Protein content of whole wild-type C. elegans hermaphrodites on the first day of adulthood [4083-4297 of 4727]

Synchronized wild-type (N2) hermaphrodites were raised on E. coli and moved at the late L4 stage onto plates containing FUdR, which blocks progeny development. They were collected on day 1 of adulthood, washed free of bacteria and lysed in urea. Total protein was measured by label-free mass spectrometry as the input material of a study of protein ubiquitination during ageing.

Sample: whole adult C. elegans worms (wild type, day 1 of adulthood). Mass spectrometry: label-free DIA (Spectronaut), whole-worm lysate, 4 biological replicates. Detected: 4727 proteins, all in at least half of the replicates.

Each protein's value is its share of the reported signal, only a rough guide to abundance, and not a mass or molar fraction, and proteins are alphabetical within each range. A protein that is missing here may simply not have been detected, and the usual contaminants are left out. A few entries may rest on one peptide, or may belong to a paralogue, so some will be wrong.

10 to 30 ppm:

| gene | name |
| --- | --- |
| aakg-1 | AMP-Activated protein Kinase Gamma subunit |
| aat-3 | Amino Acid Transporter |
| acl-5 | ACyLtransferase-like |
| acl-9 | ACyLtransferase-like |
| acox-1.6 | Acyl-coenzyme A oxidase |
| acp-5 | ACid Phosphatase family |
| air-1 | Aurora/Ipl1 Related kinase |
| algn-9 | Alpha-1,2-mannosyltransferase algn-9 |
| alkb-8 | ALKylated DNA repair protein AlkB homolog |
| apd-3 | AP-3 complex subunit delta |
| arr-1 | Beta-arrestin arr-1 |
| asm-3 | Putative sphingomyelin phosphodiesterase asm-3 |
| B0205.13 | NADH dehydrogenase [ubiquinone] 1 alpha subcomplex subunit 1 |
| B0280.13 | WH1 domain-containing protein |
| B0464.9 | Probable protein phosphatase methylesterase 1 |
| BE0003N10.1 | polyribonucleotide nucleotidyltransferase |
| bet-1 | Bromodomain-containing protein bet-1 |
| blos-1 | Biogenesis of lysosome-related organelles complex 1 subunit 1 |
| bmk-1 | Kinesin-like protein |
| C01G10.14 | Major sperm protein |
| C01H6.4 | Flavin-containing monooxygenase |
| C04G6.4 | Protein TIC |
| C24G6.8 | Probable peptidyl-tRNA hydrolase 2 |
| C24H11.5 | Gem-associated protein 7 |
| C25A1.1 | FAM192A/Fyv6 N-terminal domain-containing protein |
| C25E10.10 | TIL domain-containing protein |
| C25E10.8 | TIL domain-containing protein |
| C39B5.6 | Glutamyl-tRNA(Gln) amidotransferase subunit B, mitochondrial |
| C42C1.8 | MFS domain-containing protein |
| C44H4.4 | Chorein N-terminal domain-containing protein |
| C46H11.2 | Flavin-containing monooxygenase |
| C47D12.2 | Dymeclin |
| C54E10.6 | Protein MNN4-like |
| cdc-48.3 | ATPase family protein 2 homolog |
| ced-2 | Cell death abnormality protein 2 |
| CELE_D1081.7 | HTH OST-type domain-containing protein |
| CELE_D1086.12 | DUF19 domain-containing protein |
| CELE_D2030.3 | Fanconi anemia group I protein |
| CELE_E02C12.6 | CHK kinase-like domain-containing protein |
| CELE_F01D5.3 | ShKT domain-containing protein |
| CELE_F07A11.4 | Ubiquitin carboxyl-terminal hydrolase |
| CELE_F07G6.10 | Saposin B-type domain-containing protein |
| CELE_F13D11.3 | Protein-tyrosine-phosphatase |
| CELE_F17C11.4 | OB domain-containing protein |
| CELE_F25E5.5 | F-box domain-containing protein |
| CELE_F25G6.9 | Signal recognition particle 14 kDa protein |
| CELE_F26E4.4 | DNA-directed RNA polymerase III subunit RPC4 |
| CELE_F27B10.1 | Neuropeptide-Like Protein |
| CELE_F32H5.1 | Peptidase C1A papain C-terminal domain-containing protein |
| CELE_F35G2.1 | Sulfhydryl oxidase |
| CELE_F43D2.6 | Uncharacterized protein |
| CELE_F46C8.3 | US6 |
| CELE_F47B8.8 | Aminopeptidase N-like N-terminal domain-containing protein |
| CELE_F55A11.6 | GST C-terminal domain-containing protein |
| CELE_F55D12.2 | CRAL-TRIO domain-containing protein |
| CELE_F57C2.4 | Toxin |
| CELE_F59A6.10 | TIL domain-containing protein |
| CELE_K01A12.4 | Protein quiver |
| CELE_K09H11.7 | Phosphoglycolate phosphatase |
| CELE_M05D6.2 | T-complex protein 11-like protein 1 |
| CELE_R05A10.1 | Abnormal cell migration protein 18-like fibronectin type I domain-containing protein |
| CELE_R08F11.1 | Non-lysosomal glucosylceramidase |
| CELE_T04B8.5 | Solute carrier family 12 member 9 |
| CELE_T04C12.11 | LITAF domain-containing protein |
| CELE_T06E4.12 | Intrinsically Disordered Protein, class C |
| CELE_T10F2.5 | Trafficking protein particle complex subunit 2-like protein |
| CELE_T19B4.5 | Uncharacterized protein |
| CELE_T21B10.4 | Uncharacterized protein |
| CELE_T21C9.6 | Phosphoenolpyruvate synthase |
| CELE_T26A8.4 | C3H1-type domain-containing protein |
| CELE_T26C5.3 | Acetyl-coenzyme A transporter 1 |
| CELE_T28H10.2 | ShKT domain-containing protein |
| CELE_W06B4.2 | N-acetyl-D-glucosamine kinase |
| CELE_W07G4.3 | Protein kinase domain-containing protein |
| CELE_W09G3.7 | Williams-Beuren syndrome chromosomal region 16 protein |
| CELE_Y106G6A.4 | BAR domain-containing protein |
| CELE_Y17G7B.17 | Myeloid leukemia factor |
| CELE_Y37D8A.21 | RRM domain-containing protein |
| CELE_Y40B1A.3 | WW domain-containing protein |
| CELE_Y41D4B.11 | DUF1014-domain-containing protein |
| CELE_Y48C3A.12 | Serine-rich adhesin for platelets |
| CELE_Y48G1A.4 | Nucleolar protein 14 |
| CELE_Y48G1C.9 | Sm domain-containing protein |
| CELE_Y48G9A.9 | Protein-tyrosine-phosphatase |
| CELE_Y49E10.4 | protein disulfide-isomerase |
| CELE_Y51A2D.14 | Transcellular chaperone signaling (X)cross tissue |
| CELE_Y51H7C.13 | CC domain-containing protein |
| CELE_Y54E10BR.3 | RING-type E3 ubiquitin transferase |
| CELE_Y57A10A.13 | 3'-5' exonuclease domain-containing protein |
| CELE_Y57G11A.2 | Vitelline membrane outer layer protein 1 |
| CELE_Y61A9LA.11 | Transcellular chaperone signaling (X)cross tissue |
| CELE_Y65B4A.1 | 17S U2 SnRNP complex component HTATSF1 |
| CELE_Y73F8A.24 | General transcription factor IIH subunit 4 |
| CELE_Y92H12A.4 | SOSS complex subunit A homolog |
| CELE_Y94H6A.5 | RNA helicase |
| CELE_Y95D11A.1 | Large ribosomal subunit protein mL52 |
| CELE_ZC434.7 | Cytochrome c oxidase assembly factor 6 homolog |
| CELE_ZK1193.2 | Uncharacterized protein |
| CELE_ZK822.4 | SXP/RAL-2 family protein Ani s 5-like cation-binding domain-containing protein |
| cids-1 | CID domain-containing protein 1 |
| clec-62 | C-type LECtin |
| col-80 | Putative cuticle collagen 80 |
| col-98 | COLlagen |
| cpf-1 | Cleavage and Polyadenylation Factor |
| cpsf-3 | Cleavage and Polyadenylation Specificity Factor |
| cul-3 | Cullin-3 |
| cyp-31a2 | CYtochrome P450 family |
| cyp-34a6 | CYtochrome P450 family |
| daf-18 | Phosphatidylinositol 3,4,5-trisphosphate 3-phosphatase and dual-specificity protein phosphatase daf-18 |
| dct-6 | Protein dct-6 |
| dhs-4 | DeHydrogenases, Short chain |
| die-1 | Dorsal Intercalation and Elongation defect |
| dnc-6 | Dynactin subunit 6 |
| dnj-22 | DNaJ domain (Prokaryotic heat shock protein) |
| dpy-14 | COLlagen structural |
| drap-1 | DRAP1 corepressor homolog |
| ech-8 | Enoyl-CoA Hydratase |
| elpc-4 | Elongator complex protein 4 |
| evl-14 | Cnd1 domain-containing protein |
| F10C2.4 | DNA polymerase delta catalytic subunit |
| F40B5.2 | Putative metallophosphoesterase F40B5.2 |
| F44B9.5 | Lipid droplet-regulating VLDL assembly factor AUP1 homolog |
| faah-3 | Fatty Acid Amide Hydrolase homolog |
| fbxa-76 | F-box A protein |
| flp-33 | FMRF-Like Peptide |
| flp-9 | FMRFamide-like neuropeptides 9 |
| frm-5.1 | FERM domain (Protein4.1-ezrin-radixin-moesin) family |
| gei-17 | E3 SUMO-protein ligase gei-17 |
| gip-2 | Gamma-tubulin interacting protein 2 |
| grd-13 | GRounDhog (Hedgehog-like family) |
| grp-1 | GTP exchange factor for ARFs 1 |
| haf-2 | HAlF transporter (PGP related) |
| hcp-4 | CENP-C-like protein HCP-4 |
| hda-3 | Histone deacetylase |
| henn-1 | Small RNA 2'-O-methyltransferase |
| hpo-15 | Amine oxidase domain-containing protein |
| hum-1 | Heavy chain, Unconventional Myosin |
| ipla-6 | Intracelllar PhosphoLipase A family |
| K10D2.5 | Uncharacterized protein K10D2.5 |
| knl-1 | Outer kinetochore KNL1 complex subunit knl-1 |
| lam-3 | Laminin subunit alpha lam-3 |
| lin-5 | Spindle apparatus protein lin-5 |
| lin-66 | GATA-type domain-containing protein |
| lron-2 | ELRR (Extracellular Leucine-Rich Repeat) ONly |
| madd-3 | Probable dual specificity protein kinase madd-3 |
| mage-1 | Melanoma-Associated-antiGEn homolog |
| mdt-28 | Coiled-coil domain-containing protein mdt-28 |
| mex-1 | C3H1-type domain-containing protein |
| mfn-1 | Mitoferrin |
| mig-14 | Protein wntless homolog |
| mlt-3 | SAM domain-containing protein |
| mms-19 | Yeast MMS related |
| mog-4 | Probable pre-mRNA-splicing factor ATP-dependent RNA helicase mog-4 |
| mrpl-39 | Mitochondrial Ribosomal Protein, Large |
| nemp-1 | Nuclear envelope integral membrane protein |
| nlp-47 | Neuropeptide-Like Protein |
| nra-1 | Nicotinic receptor-associated protein 1 |
| nrde-3 | Nuclear RNAi defective-3 protein |
| obr-3 | Oxysterol Binding protein (OSBP) Related |
| pad-1 | Protein pad-1 |
| pcf-11 | Polyadenylation and cleavage factor homolog 11 |
| pes-7 | Patterned Expression Site |
| pisy-1 | CDP-diacylglycerol--inositol 3-phosphatidyltransferase |
| plc-4 | Phosphoinositide phospholipase C |
| plk-2 | Serine/threonine-protein kinase plk-2 |
| pri-1 | DNA primase small subunit |
| PRL-1 | Putative prenylated protein tyrosine phosphatase |
| prx-3 | PeRoXisome assembly factor |
| psf-2 | Probable DNA replication complex GINS protein PSF2 |
| ptrn-1 | Patronin (microtubule-binding protein) homolog |
| rab-33 | Ras-related protein Rab-33 |
| rbc-1 | RaBConnectin related |
| rilp-1 | RILP (Rab7-Interacting Lysosomal Protein) homolog |
| rpc-1 | DNA-directed RNA polymerase subunit |
| rsd-2 | AF-9 ANC1 homology domain-containing protein |
| sec-8 | Exocyst complex component 4 |
| sig-7 | Peptidyl-prolyl cis-trans isomerase sig-7 |
| smgl-1 | Neuroblastoma-amplified sequence |
| snu-23 | Putative zinc finger matrin-type protein snu-23 |
| spp-3 | SaPosin-like Protein family |
| sta-1 | Signal transducer and activator of transcription 1 |
| syp-2 | Biogenesis of lysosome-related organelles complex 1 subunit 1 |
| T27F6.6 | Putative neutral sphingomyelinase |
| taf-10 | Transcription initiation factor TFIID subunit 10 |
| tag-153 | NOT2/NOT3/NOT5 C-terminal domain-containing protein |
| tag-250 | Putative protein tag-250 |
| tag-96 | Galactokinase |
| tmd-2 | TropoMoDulin |
| tpst-1 | Protein-tyrosine sulfotransferase A |
| ubc-16 | Ubiquitin-conjugating enzyme E2 W |
| ubr-4 | UBR E3 ubiquitin ligase homolog |
| ugt-42 | UDP-GlucuronosylTransferase |
| ugt-5 | UDP-glucuronosyltransferase |
| unc-16 | JNK-interacting protein |
| unc-61 | Septin |
| unc-68 | Ryanodine receptor |
| valv-1 | Cysteine-rich protein 1 |
| wdr-48 | WD repeat-containing protein 48 homolog |
| Y57A10A.29 | Succinate dehydrogenase assembly factor 2, mitochondrial |
| yap-1 | Yes-associated protein homolog 1 |
| zfp-1 | Zinc finger protein zfp-1 |
| ZK370.4 | Patatin-like phospholipase domain-containing protein ZK370.4 |
| zoo-1 | ZO-1 (Zonula Occludens tight junctional protein) Ortholog |
| zyg-12 | Zygote defective protein 12 |

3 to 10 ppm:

| gene | description |
| --- | --- |
| B0564.7 | RAP domain-containing protein |
| btb-14 | BTB/POZ domain-containing protein Y57A10B.3 |
| C38H2.2 | Glycoprotein-N-acetylgalactosamine 3-beta-galactosyltransferase 1 |
| CELE_F21C10.9 | N-acetyltransferase domain-containing protein |
| drh-3 | Dicer Related Helicase |
| glna-1 | GLutamiNAse |
| gst-15 | Glutathione S-Transferase |
| hrpu-1 | Heterogeneous nuclear RibonucleoProtein U |
| klp-19 | Kinesin-like protein klp-19 |
| smc-4 | Structural maintenance of chromosomes protein 4 |
| smk-1 | SMEK (Dictyostelium Suppressor of MEK null) homolog |